== GrpE protein homolog (MGE1) in Candida albicans ==

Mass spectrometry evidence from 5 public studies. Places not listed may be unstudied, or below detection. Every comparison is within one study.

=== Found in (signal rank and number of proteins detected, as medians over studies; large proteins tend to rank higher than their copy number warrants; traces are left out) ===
- cultured cells | no. 940 of 3600 (3 studies, 460 to 970)
- bone marrow-derived macrophages (Mus musculus with Candida albicans) | no. 2900 of 9300 (1 study)

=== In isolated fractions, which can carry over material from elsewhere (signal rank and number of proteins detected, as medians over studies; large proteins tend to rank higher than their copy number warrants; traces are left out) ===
- cultured cells, mitochondria | no. 440 of 2000 (1 study)

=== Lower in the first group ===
- Lee medium vs YNB minimal medium — Candida albicans SC5314 cells — 3.1x (n=4)
- Spider medium vs YNB minimal medium — Candida albicans SC5314 cells — 2.7x (n=4)